## Homo sapiens cDNA, FLJ96764, highly similar to Homo sapiens sorting nexin 8 (SNX8), mRNA (B2RDT8)

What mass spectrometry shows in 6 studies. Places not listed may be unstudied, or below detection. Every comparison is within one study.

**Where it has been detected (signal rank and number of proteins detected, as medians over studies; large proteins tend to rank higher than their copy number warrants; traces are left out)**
coronary artery smooth muscle cells	#980 of 3400 (1 study)
T24 cells	#2000 of 5700 (1 study)
craniopharyngioma	#2900 of 5300 (1 study)
gingival fibroblasts (Homo sapiens with Human alphaherpesvirus 1)	#3200 of 5200 (1 study)
AML cells	#3400 of 5700 (1 study)
T2 cells	#3200 of 4700 (1 study)